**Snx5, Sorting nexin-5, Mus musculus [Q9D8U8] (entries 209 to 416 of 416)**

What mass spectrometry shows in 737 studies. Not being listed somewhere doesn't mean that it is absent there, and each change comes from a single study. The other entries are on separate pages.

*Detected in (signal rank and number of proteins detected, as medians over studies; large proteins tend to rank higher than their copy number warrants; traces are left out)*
  MPC3 cells [#1000 of 2500 (1 study)]
  neural stem cells [#1200 of 3600 (4 studies, 220 to 1400)]
  LM3 cells [#1600 of 5800 (1 study)]
  aorta [#1300 of 4000 (4 studies, 790 to 1800)]
  inhibitory forebrain neurons [#1300 of 3800 (1 study)]
  stomach [#1900 of 7700 (3 studies, 1800 to 2200)]
  nucleus pulposus [#1400 of 4300 (1 study)]
  ovary [#1800 of 6900 (2 studies, 1300 to 2300)]
  dorsal root ganglion [#1800 of 6600 (2 studies, 1400 to 2200)]
  cortical thymic epithelial cells [#1200 of 2900 (1 study)]
  C2C12 myoblasts [#900 of 1700 (1 study)]
  tail tendon [#1100 of 2300 (1 study)]
  olfactory bulb [#1600 of 5200 (2 studies, 1100 to 2100)]
  type II pneumocytes [#910 of 1600 (1 study)]
  colon (Mus musculus with Citrobacter rodentium) [#1600 of 4700 (1 study)]
  skeletal muscle [#1400 of 3700 (10 studies, middle half 1000 to 1900)]
  spinal cord neural stem cells [#1700 of 5400 (1 study)]
  cochlea [#820 of 1300 (1 study)]
  skin [#1200 of 2600 (4 studies, 970 to 1600)]
  γδT17 cells [#1800 of 6100 (1 study)]
  mammary tumor cells [#1200 of 2800 (2 studies, 910 to 1500)]
  hippocampal neurons [#2000 of 7300 (2 studies, 1800 to 2200)]
  frontal cortex [#1700 of 5400 (2 studies, 1500 to 2000)]
  naive CD4+ T cells [#1300 of 3100 (3 studies, 1000 to 2100)]
  cortical cultures [#1500 of 4200 (1 study)]
  submandibular gland [#1500 of 3900 (1 study)]
  lymph node fibroblastic reticular cells [#1300 of 2800 (1 study)]
  brain [#1700 of 5100 (41 studies, middle half 1400 to 2000)]
  hippocampus [#1700 of 4800 (33 studies, middle half 1400 to 2100)]
  cortico-hippocampal neurons [#1500 of 3800 (1 study)]
  activated T cells [#1200 of 2300 (1 study)]
  muscle [#1400 of 3500 (2 studies, 1300 to 1600)]
  RIL-175 cells [#1100 of 1900 (1 study)]
  pancreatic cancer cells [#2100 of 7100 (1 study)]
  aortic root [#1200 of 2400 (1 study)]
  trachea [#890 of 1300 (1 study)]
  reprogrammed hepatocytes [#1500 of 3800 (1 study)]
  round spermatids [#1900 of 6100 (2 studies, 1500 to 2400)]
  intestinal crypts [#1500 of 3800 (2 studies, 950 to 2100)]
  corpus callosum [#1800 of 5100 (2 studies)]
  kidney (Mus musculus with Mouse kidney parvovirus) [#1200 of 2100 (1 study)]
  cardiomyocytes [#1900 of 5800 (2 studies, 1400 to 2400)]
  left ventricle [#1800 of 4800 (5 studies, 1200 to 2800)]
  colon crypt stem cells [#1000 of 1600 (1 study)]
  brown adipose tissue [#1700 of 4700 (8 studies, middle half 1500 to 1900)]
  neural retina [#2000 of 6200 (2 studies, 1400 to 2700)]
  splenic CD4+ T cells [#1100 of 1700 (1 study)]
  right ventricle [#1800 of 4900 (3 studies, 1400 to 1900)]
  striatum [#2000 of 5700 (7 studies, 1200 to 2900)]
  intestinal epithelial cells [#2200 of 7300 (1 study)]
  testis [#1900 of 5500 (8 studies, middle half 1600 to 2100)]
  C2C12 myotubes [#1600 of 3700 (4 studies, 1100 to 2500)]
  colon absorptive progenitor cells [#1100 of 1600 (1 study)]
  heart [#1700 of 4100 (27 studies, middle half 1300 to 2000)]
  GT1-7 cells [#1700 of 3700 (1 study)]
  brainstem [#1900 of 5000 (2 studies, 1800 to 2000)]
  blood plasma [#1200 of 1900 (2 studies, 960 to 1400)]
  soleus muscle [#1800 of 4500 (6 studies, 1400 to 2300)]
  retina [#1800 of 4500 (9 studies, middle half 1800 to 2400)]
  spinal cord [#1600 of 3400 (4 studies, 990 to 2200)]
  mesangial cells [#1600 of 3500 (1 study)]
  blood basophils [#1700 of 3700 (1 study)]
  bone marrow inflammatory monocytes [#2300 of 6700 (1 study)]
  hepatocytes [#1800 of 3900 (5 studies, 740 to 2200)]
  Hoxb8-derived neutrophils [#1800 of 3900 (1 study)]
  ventral tegmental area [#1700 of 3200 (1 study)]
  cortical cultures (Mus musculus with Human alphaherpesvirus 1) [#1900 of 4100 (1 study)]
  embryonic cerebral cortex [#2300 of 6200 (2 studies, 2200 to 2400)]
  Paneth cells (Mus musculus with Salmonella enterica) [#2000 of 4600 (1 study)]
  cerebellum [#2000 of 4500 (10 studies, middle half 1300 to 2100)]
  gastrocnemius muscle [#1800 of 3800 (4 studies, 1200 to 2600)]
  activated CD4+ T cells [#2000 of 4600 (2 studies, 2000 to 2100)]
  MEF cells [#2200 of 5100 (1 study)]
  gastric epithelial cells [#2000 of 4400 (1 study)]
  rectus femoris muscle [#1600 of 2700 (1 study)]
  Paneth cells [#2100 of 4600 (1 study)]
  Neuro-2a cells [#2700 of 6900 (3 studies, 2100 to 3700)]
  spermatogonia [#2500 of 5900 (2 studies, 2000 to 2900)]
  NCU10K cells [#1900 of 3600 (1 study)]
  mIMCD-3 cells [#2300 of 5100 (2 studies, 2100 to 2500)]
  heart infarct border zone [#1700 of 2900 (1 study)]
  granulosa cells [#1900 of 3200 (1 study)]
  induced regulatory T cells [#2100 of 3800 (1 study)]
  Purkinje cells [#1700 of 2600 (1 study)]
  forebrain excitatory neurons [#2300 of 4700 (1 study)]
  small intestine epithelium [#2200 of 4200 (2 studies, 1900 to 2500)]
  cardiac outflow tract [#2700 of 6200 (1 study)]
  NSC-34 cells [#2700 of 6300 (1 study)]
  prostate [#1900 of 3100 (2 studies, 1800 to 2100)]
  mammary xenograft tumor (Homo sapiens with Mus musculus) [#3200 of 8100 (1 study)]
  lung adenocarcinoma cells [#2600 of 5500 (1 study)]
  Y1 cells [#2200 of 3400 (1 study)]
  KPK cells [#2300 of 3700 (1 study)]
  hippocampal CA pyramidal cell layer [#2400 of 3800 (1 study)]
  cortical neurons [#3000 of 5500 (7 studies, 1500 to 3700)]
  dentate gyrus granule cell layer [#2600 of 3700 (1 study)]
  primary neurons [#4200 of 9200 (1 study)]
  cortical neurons (Mus musculus with West Nile virus) [#3100 of 4800 (1 study)]
  mini-oocytes [#3800 of 6000 (1 study)]

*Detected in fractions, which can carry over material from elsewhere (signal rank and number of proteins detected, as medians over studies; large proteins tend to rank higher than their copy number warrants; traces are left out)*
  MH-S cells, extracellular vesicles [#300 of 4300 (1 study)]
  bone marrow-derived macrophages, phagosomes [#240 of 2100 (1 study)]
  liver, extracellular matrix [#280 of 2800 (1 study)]
  bone marrow, cytoplasm [#570 of 7300 (1 study)]
  brain microvessels, microvascular fragments [#680 of 9100 (1 study)]
  MC3T3-E1 cells, matrix vesicles [#330 of 1600 (1 study)]
  gonadal white adipocytes, culture medium [#720 of 6900 (1 study)]
  primary myoblasts, cytoplasm [#550 of 3800 (1 study)]
  stem cells, chromatin [#600 of 4300 (1 study)]
  bone marrow-derived dendritic cells, phagosomes [#440 of 2300 (1 study)]
  J774 macrophages, light membranes [#560 of 3100 (1 study)]
  liver, cytoplasm [#920 of 6600 (1 study)]
  liver, post-nuclear supernatant [#720 of 3800 (1 study)]
  C2C12 cells, cytoplasm [#970 of 6900 (1 study)]
  dental epithelium, nucleus [#540 of 2000 (1 study)]
  iKras PDAC cells, OOPS organic phase [#680 of 2600 (1 study)]
  astrocytes, culture medium [#790 of 3400 (1 study)]
  cancer-associated fibroblasts, culture medium [#790 of 3400 (1 study)]
  embryonic stem cells, cytosol [#860 of 3300 (1 study)]
  hippocampus, synaptosomes [#830 of 3000 (1 study)]
  kidney, nuclear extract [#1300 of 7200 (1 study)]
  cerebral cortex, synaptoneurosomes [#1400 of 8600 (1 study)]
  lung, nuclear extract [#1300 of 7400 (1 study)]
  heart, membranes [#1100 of 4900 (1 study)]
  heart left ventricle, soluble fraction [#1000 of 3800 (1 study)]
  T-cell blasts, T-cell immunological synaptosomes [#970 of 3300 (1 study)]
  liver, nuclear extract [#1500 of 6500 (1 study)]
  embryonic stem cells, nucleus [#1200 of 4200 (1 study)]
  brain endothelial cells, extracellular vesicles [#1400 of 4900 (1 study)]
  hippocampus, cytosol [#2000 of 7800 (1 study)]
  bone marrow, membranes [#2200 of 8500 (1 study)]
  cerebral cortex, cytosol [#2300 of 8200 (1 study)]
  cerebral cortex, synaptosomes [#2300 of 8100 (1 study)]

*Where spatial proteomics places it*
  cytoplasm [liver]

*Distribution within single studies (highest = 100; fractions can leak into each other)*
  glomerular endothelial cells 100, podocytes 64, mesangial cells 37
  spleen 100, skeletal muscle 65, kidney 52, liver 52, down to heart 33
  spleen 100, lung 29, thymus 7, kidney 4
  blastocyst 100, morula 30, 8-cell embryo 11, 4-cell embryo 7, down to late 1-cell embryo 1
  tendon 100, muscle-tendon junction 57, skeletal muscle 48
  cultured microglia 100, BV-2 cells 50, microglia 36
  kidney 100, subcutaneous white adipose tissue 96, spleen 78, gonadal adipose tissue 74, down to heart 39
  paw skin 100, sciatic nerve 69, dorsal spinal cord 48, dorsal root ganglion 38
  fractions of neural stem cells: cytosol 100, whole 89, nucleus 30
  fractions of 4T1 cells: large extracellular vesicles 100, 2800 g pellet 87, blebbisomes 56, small extracellular vesicles 47, down to motile vesicles 26

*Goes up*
  mouse oocytes and preimplantation embryos; 8-cell embryo vs 4-cell embryo: 1.5-fold (n=3)
  aorta arch of adult male Ldlr-/- mice; high-fat diet vs normal chow diet: 1.9-fold (n=5)
  epididymal visceral white adipose tissue of mice; 8 weeks high-fat diet vs 8 weeks regular chow: 3.3-fold (n=5)
  epididymal visceral white adipose tissue of mice; 4 weeks high-fat diet then 4 weeks chow vs 8 weeks regular chow: 3.7-fold (n=5)
  medium conditioned for 24 h by gonadal white adipose tissue adipocytes from high-fat-diet-fed mice; medium from Atg7 knockout adipocytes vs medium from wild type adipocytes, both on high-fat diet: 1.7-fold (n=4)
  heart tissue of mice; heterozygous Chchd10 mutant knock-in vs wild type: 1.4-fold (n=4)
  cultured primary mouse mast cells; IgE and IL-33 vs untreated: 1.6-fold (n=4)
  cultured primary mouse mast cells; IL-4 and IL-33 vs untreated: 1.6-fold (n=4)
  cultured primary mouse mast cells; IgE, IL-4 and IL-33 vs untreated: 1.6-fold (n=4)
  oocyte-like cells (mini-oocytes) induced in culture from mouse embryonic stem cells vs fully grown oocytes collected from ovaries of mice; 8F mini-oocytes (day 21) vs in vivo fully grown oocytes: 2.4-fold (n=3)
  mouse oocytes and preimplantation embryos; morula vs 8-cell embryo: 2.6-fold (n=3)
  right ventricle of mice; Pkp2 conditional knockout vs control: 1.6-fold (n=5)
  flow-sorted splenic CD4+ T cells from Plasmodium chabaudi-infected mice at day 6 of infection; activated (CD11a-positive) vs control (CD11a-negative) CD4+ T cells, in wild-type mice: 1.8-fold (n=3)
  testis of 11-month-old male mice; human aromatase overexpression (AROM+) vs wild type: 2.3-fold (n=3)
  testis of six-week-old male C57 mice; NHWD870 (4 mg/kg, 3 weeks) vs untreated: 1.3-fold (n=3)

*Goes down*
  secreted proteins in concentrated culture supernatant of mouse 9091 pancreatic cancer cells; trametinib plus nintedanib (3 days) vs untreated: 1.5-fold (n=3)
  secreted proteins in concentrated culture supernatant of mouse 9091 pancreatic cancer cells; trametinib plus nintedanib (7 days) vs untreated: 1.7-fold (n=3)
  primary B cells from mouse lymph nodes, activated in culture; LPS + IL-4 stimulation vs naive: 1.6-fold (n=3)
  B cells purified from lymph nodes of adult C57BL/6 mice; anti-CD40 + IL-4 (40 h) vs naive: 2-fold (n=3)
  B cells purified from lymph nodes of adult C57BL/6 mice; anti-IgM + anti-CD40 (40 h) vs naive: 1.6-fold (n=3)
  B cells purified from lymph nodes of adult C57BL/6 mice; anti-IgM + anti-CD40 + IL-4 (40 h) vs naive: 2-fold (n=3)
  B cells purified from lymph nodes of adult C57BL/6 mice; anti-IgM + IL-4 (40 h) vs naive: 2.3-fold (n=3)
  conditioned medium (secretome) of cultured wild-type mouse bone marrow-derived macrophages; M1 polarisation vs M0, wild-type macrophages: 2-fold (n=4)
  brown adipose tissue of mice; 12 weeks high-fat diet vs chow diet, in wild type: 1.7-fold (n=4)
  EpCAM+ colonic epithelial cells sorted from distal colon of C57BL/6 mice; wild-type C. rodentium-attached cells (6 dpi) vs uninfected: 1.6-fold (n=3)
  EpCAM+ colonic epithelial cells sorted from distal colon of C57BL/6 mice; CRM12 C. rodentium-attached cells (6 dpi) vs uninfected: 1.7-fold (n=3)
  mouse embryonic fibroblasts and early iPSC colonies during reprogramming with Yamanaka factors; CYLD-deficient vs wild-type, day 3 of reprogramming: 1.6-fold (n=3)
  neutrophils differentiated from mouse Hoxb8 cells for 4 days vs mouse Hoxb8 cell-derived progenitors, before differentiation; day 4 neutrophils vs day 0 progenitors, control cells: 1.5-fold (n=3)
  inguinal white adipose tissue of adult male C57BL/6J mice; high-fat diet-induced obesity vs chow-fed control: 1.9-fold (n=5)
  intestinal epithelial cells isolated from the colon of mice; wild-type Citrobacter rodentium infection vs uninfected: 1.4-fold (n=2)
  mitochondria isolated from liver of adult C3H/HeJ mice; DEN-induced tumor vs saline-treated liver: 2.6-fold (n=8)
  purified monocytic myeloid-derived suppressor cells differentiated ex vivo from bone marrow of C57BL/6 mice vs ex vivo differentiated bone marrow-derived myeloid cells of C57BL/6 mice cultured in B16F0-MCSF conditioned medium; monocytic MDSC vs TAM: 2.2-fold (n=3)
  neocortex lysate of CD-1 mice; E15.5 vs E14: 1.5-fold (n=3)
  mouse NIH-3T3 fibroblasts; valinomycin with oleic acid vs valinomycin alone: quantified only in Valinomycin (n=3)
  oocytes isolated from mouse ovaries; postnatal day 10 vs day 5: 1.6-fold (n=6)
  oocytes isolated from mouse ovaries; postnatal day 15 vs day 10: 2.3-fold (n=6)
  subcutaneous white adipose tissue of adult male C57BL/6 mice; high-fat diet vs control diet: 2.4-fold (n=6)
  subcutaneous white adipose tissue of adult male C57BL/6 mice; high-fat diet in low responders vs control diet: 2.4-fold (n=5)

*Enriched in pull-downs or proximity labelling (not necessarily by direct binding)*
  Strep-Tactin pull-downs from short-term expanded primary CD4+ T cells of mice; CD5-OST pull-down vs wild-type control pull-down, not stimulated: 5.2-fold (n=3)
  Strep-Tactin pull-downs from short-term expanded primary CD4+ T cells of mice; CD5-OST pull-down vs wild-type control pull-down, anti-CD3 and anti-CD4 stimulation for 30 s: 3.9-fold (n=3)
  Strep-Tactin pull-downs from short-term expanded primary CD4+ T cells of mice; CD5-OST pull-down vs wild-type control pull-down, anti-CD3 and anti-CD4 stimulation for 120 s: 5.8-fold (n=3)
  Strep-Tactin pull-downs from short-term expanded primary CD4+ T cells of mice; CD5-OST pull-down vs wild-type control pull-down, anti-CD3 and anti-CD4 stimulation for 300 s: quantified only in CD5 300 s (n=3)
  Strep-Tactin pull-downs from short-term expanded primary CD4+ T cells of mice; CD5-OST pull-down vs wild-type control pull-down, pervanadate for 300 s: 4.2-fold (n=3)
  chromatin immunoprecipitates from formaldehyde-crosslinked lung of C57BL/6N mice; BMAL1 pull-down vs IgG control, ZT7: quantified only in BMAL1 ZT7 (n=3)

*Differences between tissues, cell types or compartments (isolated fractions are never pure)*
  extracellular vesicles from mouse 4T1 breast cancer cells; MoVes vs large EVs: 4-fold lower (n=3)
  Mus musculus; isolated brain endothelial cells vs full brain tissue: 1.9-fold higher (n=4)
  Mus musculus; GFP-positive interneurons vs GFP-negative cells, both from sham mice: 1.6-fold lower (n=6)
  Mus musculus; GFP-positive interneurons vs GFP-negative cells, both sham: 1.8-fold lower (n=6)
  Mus musculus; kidney vs brain: 1.3-fold higher (n=2)
  Mus musculus; liver vs brain: 1.7-fold higher (n=2)
  Mus musculus; liver vs brain: 1.5-fold higher (n=2)
  Mus musculus; lung vs kidney: 7.2-fold higher (n=3)
  Mus musculus; mesangial cells vs endothelial cells: 2.5-fold lower (n=5)
  mouse neural stem cells; nucleus vs whole cell input: 3-fold lower (n=4)
  mouse neural stem cells; nucleus vs cytosol: 3.4-fold lower (n=4)
  Mus musculus; sorted mast cells vs total peritoneal exudate cells: 1.9-fold lower (n=6)
  Mus musculus; podocytes vs endothelial cells: 1.6-fold lower (n=5)
  Mus musculus; epithelial cell-enriched fraction vs whole jejunum tissue: 1.6-fold lower (n=9)
  Mus musculus T-cell blasts; TIS vs parental cell lysate: 3.7-fold higher (n=3)
  soleus muscle of mice, dissected into parts; tendon vs central muscle: 2.2-fold higher (n=4)
  Mus musculus; thymus vs spleen: 16-fold lower (n=3)

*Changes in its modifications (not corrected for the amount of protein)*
  S193 phosphorylation (Q9D8U8): ULK1/ULK2 double knockout mouse embryonic fibroblasts; HBSS starvation (1 h) vs fed DMEM, in ULK1-re-expressing cells: 1.5-fold higher (n=5)
  S193 phosphorylation (Q9D8U8): ULK1/ULK2 double knockout mouse embryonic fibroblasts; human ULK1 re-expression vs vector control, both starved in HBSS: 2.3-fold higher (n=5)
  S30 phosphorylation (Q9D8U8): mouse 3T3-L1 adipocytes differentiated in culture; insulin (100 nM, 10 min) vs no insulin, in control cells: 5.3-fold higher (n=6)
  S30 phosphorylation (Q9D8U8): mouse 3T3-L1 adipocytes differentiated in culture; insulin (100 nM, 10 min) vs no insulin, in MPQ-treated cells: 3.8-fold higher (n=4)